**Amoxicillin and luminal metabolites of the mouse cecum**

Cecal contents were collected from C57BL/6 mice that drank water with or without amoxicillin for 24 hours and were profiled by untargeted LC-MS/MS. The cecum houses a dense bacterial community that ferments dietary fibre into short-chain fatty acids and converts bile acids and plant polyphenols into secondary products. A broad-spectrum beta-lactam such as amoxicillin depletes much of this community.

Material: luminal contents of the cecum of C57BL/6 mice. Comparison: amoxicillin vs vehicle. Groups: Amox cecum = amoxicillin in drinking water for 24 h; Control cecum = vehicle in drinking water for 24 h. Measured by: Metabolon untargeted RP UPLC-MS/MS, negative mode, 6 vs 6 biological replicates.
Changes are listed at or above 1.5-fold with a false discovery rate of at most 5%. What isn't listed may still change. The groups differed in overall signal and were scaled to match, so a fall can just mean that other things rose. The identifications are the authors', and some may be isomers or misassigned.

Of 435 compounds compared, 116 were higher and 125 lower in “Amox cecum” than in “Control cecum”.

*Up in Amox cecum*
Genistein sulfate (tentative)  830-fold, 5/6 agree, q=0.002
Daidzein sulfate  520-fold, 5/6 agree, q=0.0007
Digalactosylglycerol (tentative)  380-fold, 6/6 agree, q=0.0004
Pinitol  310-fold, 6/6 agree, q=0.0002
Ferulic acid 4-sulfate  290-fold, 5/6 agree, q=0.0009
Amoxicillin  180-fold, 6/6 agree, q=9e-10
Soyasaponin II  110-fold, 6/6 agree, q=3e-05
Soyasaponin I  98-fold, 6/6 agree, q=4e-05
Genistein glucuronide (tentative)  74-fold, 6/6 agree, q=0.002
Dihydrocaffeic acid sulfate  64-fold, 6/6 agree, q=0.0002
Glycitein sulfate  56-fold, 6/6 agree, q=0.0005
Dihydroferulic acid sulfate  55-fold, 6/6 agree, q=0.0009
Soyasaponin III  48-fold, 6/6 agree, q=6e-06
4-Hydroxycinnamic acid sulfate  43-fold, 6/6 agree, q=0.0005
Pyroglutamylvaline  34-fold, 6/6 agree, q=0.0002
Vanillin sulfate  29-fold, 6/6 agree, q=0.001
Ferulylglycine  28-fold, 6/6 agree, q=0.0008
Vanillactic acid  27-fold, 6/6 agree, q=3e-05
N-Lactoylhistidine  26-fold, 6/6 agree, q=0.0006
Vanilloylglycine  25-fold, 6/6 agree, q=7e-05
2'-O-Methyluridine  24-fold, 6/6 agree, q=0.0002
N-Lactoyl isoleucine  23-fold, 6/6 agree, q=0.0005
3-Hydroxydodecanedioic acid (tentative)  21-fold, 5/6 agree, q=0.008
Feruloylquinic acid  21-fold, 6/6 agree, q=0.0005
N6-Carbamoylthreonyladenosine  21-fold, 6/6 agree, q=0.0003
N-Succinylisoleucine  19-fold, 5/6 agree, q=0.001
beta-Citrylglutamic acid  18-fold, 6/6 agree, q=0.0001
N-Carbamoylvaline  18-fold, 6/6 agree, q=2e-05
3-Hydroxypropylmercapturic acid  18-fold, 6/6 agree, q=0.0007
N-Lactoylvaline  17-fold, 6/6 agree, q=0.0004
4-Hydroxyphenylacetic acid sulfate  16-fold, 5/6 agree, q=0.009
Apigenin 7-O-(6-malonylglucoside)  16-fold, 6/6 agree, q=0.002
4-Hydroxyhippuric acid  15-fold, 6/6 agree, q=0.0007
1,2,3-Benzenetriol sulfate  14-fold, 6/6 agree, q=2e-05
Daidzein 7-O-glucuronide  13-fold, 6/6 agree, q=0.02
S-Sulfocysteine  12-fold, 6/6 agree, q=0.0005
N-Succinylleucine  12-fold, 6/6 agree, q=7e-05
Glycitein glucuronide (tentative)  12-fold, 6/6 agree, q=0.02
Sinapic acid  12-fold, 6/6 agree, q=0.0002
Ethyl beta-glucopyranoside  11-fold, 5/6 agree, q=0.006
Pyroglutamylalanine (tentative)  10-fold, 6/6 agree, q=0.0003
Taurocholic acid  10-fold, 6/6 agree, q=0.001
Vanillic acid  9-fold, 6/6 agree, q=2e-05
Genistein  8.9-fold, 6/6 agree, q=2e-05
4-Acetylcatechol sulfate  8.1-fold, 6/6 agree, q=0.001
alpha-CMBHC glucuronide  7.8-fold, 6/6 agree, q=0.002
N6-Succinyladenosine  7.7-fold, 6/6 agree, q=0.01
3-(4-Hydroxyphenyl)lactic acid  7.4-fold, 5/6 agree, q=0.008
Isoxanthohumol  7.1-fold, 6/6 agree, q=4e-05
Naringenin  7-fold, 6/6 agree, q=0.0004
Biochanin A  7-fold, 6/6 agree, q=0.0003
Tartronic acid  7-fold, 6/6 agree, q=2e-05
N-Acetylvaline  6.7-fold, 6/6 agree, q=0.0006
Tyrosine O-sulfate  6.6-fold, 5/6 agree, q=0.003
Erythrose  6.5-fold, 6/6 agree, q=0.006
3-(3-Amino-3-carboxypropyl)uridine (tentative)  6.4-fold, 6/6 agree, q=0.0007
2-Acetamidophenol sulfate  6.1-fold, 6/6 agree, q=0.001
Diosmetin  5.7-fold, 6/6 agree, q=0.0002
Naringenin 7-glucuronide  5.6-fold, 6/6 agree, q=0.02
4-Acetylphenol sulfate  5.6-fold, 6/6 agree, q=0.001
LPI 16:0  5.3-fold, 6/6 agree, q=0.002
N-Acetylisoleucine  5.3-fold, 5/6 agree, q=0.002
N-Acetylaspartylglutamic acid  5.2-fold, 5/6 agree, q=0.002
Formononetin  5.1-fold, 6/6 agree, q=0.001
Indoleacetylglycine  5.1-fold, 6/6 agree, q=0.003
Apigenin  4.9-fold, 6/6 agree, q=0.0002
Aconitic acid  4.8-fold, 6/6 agree, q=0.002
Taurochenodeoxycholic acid  4.8-fold, 6/6 agree, q=0.01
p-Cresol glucuronide (tentative)  4.6-fold, 6/6 agree, q=0.003
LPC P-16:0 (tentative)  4.5-fold, 6/6 agree, q=0.002
Chrysoeriol  4.4-fold, 6/6 agree, q=0.0003
LPI 18:0 (tentative)  4.2-fold, 6/6 agree, q=0.001
LPE 22:6 (tentative)  4-fold, 5/6 agree, q=0.04
LPI 18:1  4-fold, 6/6 agree, q=0.002
gamma-CEHC glucuronide (tentative)  4-fold, 6/6 agree, q=0.01
Apigenin glucuronide  3.9-fold, 6/6 agree, q=0.01
N-Lactoyl tyrosine  3.9-fold, 5/6 agree, q=0.01
LPE 18:0 (tentative)  3.9-fold, 6/6 agree, q=0.01
Daidzein  3.9-fold, 5/6 agree, q=0.005
DGMG 18:2 (tentative)  3.8-fold, 6/6 agree, q=0.001
N-Lactoyl leucine  3.8-fold, 6/6 agree, q=0.006
Pregnenetriol disulfate (tentative)  3.7-fold, 6/6 agree, q=0.002
DIMBOA  3.7-fold, 5/6 agree, q=0.03
1,5-Anhydroglucitol  3.6-fold, 6/6 agree, q=0.003
N-Acetylthreonine  3.6-fold, 5/6 agree, q=0.02
Equol glucuronide  3.6-fold, 6/6 agree, q=0.01
N-Lactoylphenylalanine  3.4-fold, 6/6 agree, q=0.003
Taurohyocholic acid (tentative)  3.4-fold, 6/6 agree, q=0.002
Vanillic alcohol sulfate  3.3-fold, 6/6 agree, q=0.04
N-Acetylkynurenine  3.2-fold, 6/6 agree, q=9e-05
N-Acetylphenylalanine  3.2-fold, 6/6 agree, q=0.002
LPE 20:1 (tentative)  3.2-fold, 6/6 agree, q=0.02
2-Aminophenol sulfate  3-fold, 6/6 agree, q=0.02
LPS 16:0 (tentative)  3-fold, 5/6 agree, q=0.008
cAMP  3-fold, 6/6 agree, q=0.01
3-Hydroxypyridine sulfate  3-fold, 6/6 agree, q=0.009
3-Hydroxy-2-methylpyridine sulfate  3-fold, 6/6 agree, q=0.01
LPI 18:0  2.9-fold, 5/6 agree, q=0.03
Daidzin  2.9-fold, 6/6 agree, q=0.03
LPC 22:6 (tentative)  2.8-fold, 6/6 agree, q=0.006
N-Acetylleucine  2.8-fold, 6/6 agree, q=0.003
2-Oxindole-3-acetic acid  2.8-fold, 5/6 agree, q=0.03
LPS 18:0 (tentative)  2.8-fold, 5/6 agree, q=0.03
LPI 18:2 (tentative)  2.7-fold, 6/6 agree, q=0.008
1-Methyl-5-imidazolelactic acid  2.7-fold, 6/6 agree, q=0.003
LPS 18:1  2.7-fold, 5/6 agree, q=0.03
N-Acetylmethionine  2.7-fold, 5/6 agree, q=0.02
Equol sulfate  2.5-fold, 6/6 agree, q=0.03
gamma-Glutamyltyrosine  2.5-fold, 5/6 agree, q=0.05
Citric acid  2.4-fold, 6/6 agree, q=0.009
Phenol glucuronide  2.2-fold, 6/6 agree, q=0.01
3-Acetylphenol sulfate  2.2-fold, 6/6 agree, q=0.03
Naringenin 7-O-glucoside  2.1-fold, 6/6 agree, q=0.04
Indoxyl sulfate  2.1-fold, 6/6 agree, q=0.03
4-Vinylcatechol sulfate  2-fold, 6/6 agree, q=0.02
Oxalic acid  2-fold, 6/6 agree, q=0.02

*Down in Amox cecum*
12-Ketolithocholic acid  950-fold, 6/6 agree, q=9e-05
3-Dehydrodeoxycholic acid  690-fold, 6/6 agree, q=0.0003
Deoxycholic acid  580-fold, 6/6 agree, q=0.0001
Lithocholic acid  290-fold, 6/6 agree, q=0.0001
6-Oxolithocholic acid  190-fold, 6/6 agree, q=7e-05
3-(3-Hydroxyphenyl)propionic acid  140-fold, 6/6 agree, q=0.0005
Equol  130-fold, 5/6 agree, q=0.001
Dehydrolithocholic acid  130-fold, 6/6 agree, q=0.0002
Isohyodeoxycholic acid  110-fold, 6/6 agree, q=4e-05
Ursocholic acid  110-fold, 6/6 agree, q=3e-05
Enterolactone  87-fold, 6/6 agree, q=7e-05
beta-Muricholic acid  86-fold, 6/6 agree, q=7e-05
6beta-Hydroxylithocholic acid  84-fold, 6/6 agree, q=5e-05
Hyodeoxycholic acid  77-fold, 6/6 agree, q=0.0002
10-Hydroxystearic acid  69-fold, 6/6 agree, q=0.0001
alpha-Muricholic acid  64-fold, 6/6 agree, q=7e-05
3-(4-Hydroxyphenyl)propionic acid  59-fold, 5/6 agree, q=0.004
Hyocholic acid  50-fold, 6/6 agree, q=4e-05
FA 22:3 (tentative)  47-fold, 6/6 agree, q=7e-05
7-Ketodeoxycholic acid  45-fold, 6/6 agree, q=0.0001
Valeric acid  42-fold, 5/6 agree, q=0.001
Butyric acid or Isobutyric acid  37-fold, 5/6 agree, q=0.002
FMN  26-fold, 6/6 agree, q=2e-05
Octadecenedioic acid  19-fold, 6/6 agree, q=2e-05
2',3'-Cyclic GMP  19-fold, 6/6 agree, q=7e-05
Cytidylyluridine (tentative)  18-fold, 6/6 agree, q=2e-05
N-Acetylaspartic acid  15-fold, 6/6 agree, q=6e-05
Phenylacetic acid  14-fold, 6/6 agree, q=0.0003
Uridylyl-(3'-5')-uridine  14-fold, 6/6 agree, q=2e-05
Adenylyl-(3'-5')-uridine  13-fold, 6/6 agree, q=7e-05
Cytidylylcytidine (tentative)  13-fold, 6/6 agree, q=0.0001
N-Linoleoyltaurine (tentative)  13-fold, 6/6 agree, q=2e-05
Isovaleric acid  13-fold, 5/6 agree, q=0.002
2',3'-Cyclic UMP  13-fold, 6/6 agree, q=0.001
5-HETrE  13-fold, 6/6 agree, q=0.0003
FA 16:1;DC (tentative)  12-fold, 6/6 agree, q=0.0001
MGMG 16:0 (tentative)  11-fold, 5/6 agree, q=0.009
Adenylyladenosine (tentative)  11-fold, 6/6 agree, q=0.0001
4-Methyl-2-oxopentanoic acid  10-fold, 6/6 agree, q=0.002
N-Oleoyltaurine  9.2-fold, 6/6 agree, q=5e-05
Gentisic acid  8.9-fold, 5/6 agree, q=0.02
Uridylylcytidine (tentative)  8.9-fold, 6/6 agree, q=0.0002
Thymine  8.7-fold, 6/6 agree, q=0.001
3-Methyl-2-oxopentanoic acid  8.4-fold, 6/6 agree, q=0.002
12-Dehydrocholic acid  8.3-fold, 5/6 agree, q=0.006
Guanylylcytidine  8-fold, 6/6 agree, q=0.003
Adenylyl-(3'-5')-cytidine  7.8-fold, 6/6 agree, q=0.002
Cytidylyl-(3'-5')-guanosine  7.6-fold, 6/6 agree, q=0.0005
Heptadecanedioic acid  6.9-fold, 6/6 agree, q=0.0004
TMP  6.9-fold, 6/6 agree, q=0.0005
LPG 18:0  6.7-fold, 5/6 agree, q=0.02
Cytidylyl-(3'-5')-adenosine  6.6-fold, 6/6 agree, q=0.0003
MG 16:0;O (tentative)  6.5-fold, 6/6 agree, q=0.002
Adenylylguanosine (tentative)  6.2-fold, 6/6 agree, q=0.006
Ethyl alpha-glucopyranoside  6.1-fold, 5/6 agree, q=0.003
Hexadecanedioic acid  6.1-fold, 6/6 agree, q=0.0003
Val-Val-Ala  5.9-fold, 6/6 agree, q=0.001
3'-AMP  5.9-fold, 6/6 agree, q=0.05
3'-GMP  5.8-fold, 6/6 agree, q=0.001
MG 18:3  5.7-fold, 6/6 agree, q=0.0007
Uridylyl-(3'-5')-guanosine  5.7-fold, 6/6 agree, q=0.0006
9,10-DiHOME  5.7-fold, 6/6 agree, q=0.0005
MG 15:0  5.5-fold, 6/6 agree, q=0.001
LPG 18:1 (tentative)  5.5-fold, 5/6 agree, q=0.03
4-Thiouracil  5.4-fold, 5/6 agree, q=0.02
Valylglycine  5.3-fold, 5/6 agree, q=0.002
FAD  5.2-fold, 6/6 agree, q=0.03
Enterodiol  5-fold, 6/6 agree, q=0.002
LPG 18:2 (tentative)  4.9-fold, 6/6 agree, q=0.004
5-Methyluridine  4.8-fold, 5/6 agree, q=0.006
Syringic acid  4.7-fold, 6/6 agree, q=0.007
Guanylyl-(3'-5')-uridine  4.7-fold, 6/6 agree, q=0.01
4-Hydroxyphenylpyruvic acid  4.6-fold, 6/6 agree, q=0.002
3beta-Hydroxy-5-cholestenoic acid  4.6-fold, 6/6 agree, q=0.0005
Undecanedioic acid  4.5-fold, 5/6 agree, q=0.006
Isoleucylglycine  4-fold, 6/6 agree, q=0.002
FA 15:0  4-fold, 6/6 agree, q=0.004
Uridylyl-(3'-5')-adenosine  3.9-fold, 6/6 agree, q=0.003
Chenodeoxycholic acid  3.9-fold, 6/6 agree, q=0.01
Ala-Ile-Ala  3.9-fold, 5/6 agree, q=0.004
12,13-DiHOME  3.8-fold, 6/6 agree, q=0.002
Octadecanedioic acid  3.8-fold, 6/6 agree, q=0.001
Cytidine 2',3'-cyclic phosphate  3.7-fold, 6/6 agree, q=0.02
Lactobacillic acid  3.6-fold, 6/6 agree, q=0.006
Eicosanedioic acid  3.5-fold, 5/6 agree, q=0.005
FA 20:3  3.4-fold, 6/6 agree, q=0.01
N-Stearoyltaurine  3.4-fold, 6/6 agree, q=0.0005
FA 14:1  3.4-fold, 5/6 agree, q=0.02
Deoxyinosine  3.4-fold, 5/6 agree, q=0.006
Tetradecanedioic acid  3.3-fold, 5/6 agree, q=0.01
MG 18:2  3.3-fold, 5/6 agree, q=0.02
16-Hydroxypalmitic acid  3.2-fold, 5/6 agree, q=0.004
Dodecanedioic acid  3.2-fold, 5/6 agree, q=0.01
2-Hydroxyoleic acid  3.1-fold, 6/6 agree, q=0.01
MG 20:3  2.9-fold, 6/6 agree, q=0.01
MGMG 18:2 (tentative)  2.8-fold, 5/6 agree, q=0.02
DGMG 16:0 (tentative)  2.8-fold, 6/6 agree, q=0.01
Glycomuricholic acid (tentative)  2.8-fold, 6/6 agree, q=0.03
3-Hydroxyoleic acid (tentative)  2.7-fold, 5/6 agree, q=0.02
Sebacic acid  2.6-fold, 5/6 agree, q=0.006
FA 22:5  2.5-fold, 6/6 agree, q=0.04
2-Hydroxymyristic acid  2.5-fold, 5/6 agree, q=0.03
Deoxyguanosine  2.5-fold, 5/6 agree, q=0.04
3-Phenylpropanoic acid  2.4-fold, 5/6 agree, q=0.02
N-Palmitoleoyltaurine (tentative)  2.4-fold, 6/6 agree, q=0.03
FA 22:2  2.4-fold, 6/6 agree, q=0.05
MG 16:1 (tentative)  2.3-fold, 6/6 agree, q=0.04
3-Hydroxyarachidic acid (tentative)  2.3-fold, 6/6 agree, q=0.01
Sulfate (tentative)  2.3-fold, 5/6 agree, q=0.04
2-Methylcitric acid or Homocitric acid  2.3-fold, 6/6 agree, q=0.03
FA 20:2  2.2-fold, 6/6 agree, q=0.03
Biopterin  2.2-fold, 6/6 agree, q=0.002
Malic acid  2.2-fold, 6/6 agree, q=0.008
MG 17:1 (tentative)  2.2-fold, 6/6 agree, q=0.03
MG 17:0  2.1-fold, 6/6 agree, q=0.01
Pentadecanoic acid  2-fold, 6/6 agree, q=0.03
Indoleacetic acid  2-fold, 5/6 agree, q=0.03
N-Formylmethionine  2-fold, 5/6 agree, q=0.03
FA 16:2  1.9-fold, 6/6 agree, q=0.02
Kynurenic acid  1.9-fold, 6/6 agree, q=0.002
N-Palmitoyltaurine  1.8-fold, 6/6 agree, q=0.04
2-Hydroxystearic acid  1.8-fold, 6/6 agree, q=0.02
N-Oleoylalanine  1.8-fold, 6/6 agree, q=0.04
Indole-3-carboxaldehyde  1.7-fold, 6/6 agree, q=0.03
FA 16:3  1.7-fold, 6/6 agree, q=0.03

Bacterial products fall sharply, including secondary bile acids (12-ketolithocholic, deoxycholic and lithocholic acid), butyric and valeric acids, phenylpropionic acids, equol and enterolactone. Dietary soy isoflavone conjugates, soyasaponins and pinitol, which bacteria would otherwise degrade, accumulate. The overall shift makes cecal contents resemble upper-gut contents, so very large fold changes here reflect loss of microbial activity rather than changes in host metabolism.